Sus scrofa IRF2BPL – Interferon regulatory factor 2 binding protein like [A0A8W4FEM4]

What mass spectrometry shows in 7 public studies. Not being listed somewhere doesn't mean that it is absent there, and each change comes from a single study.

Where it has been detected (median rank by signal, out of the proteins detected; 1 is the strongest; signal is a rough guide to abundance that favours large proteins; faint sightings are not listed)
- granulosa cells  no. 720 of 4300 (1 study)
- pancreatic ductal organoids  no. 2000 of 8300 (1 study)
- anterior pituitary cells  no. 3100 of 6400 (1 study)
- left atrium  no. 2900 of 5200 (1 study)
- right atrium  no. 3000 of 5200 (1 study)
- right ventricle  no. 3300 of 5000 (1 study)
- left ventricle  no. 3300 of 5000 (1 study)
- lung  no. 3900 of 6100 (1 study)
- pancreas  no. 4600 of 6900 (1 study)

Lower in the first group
- 6 months vs 0 months old, large-body Lijiang pigs, in longissimus dorsi muscle of large-body Lijiang pigs: 3x (n=3)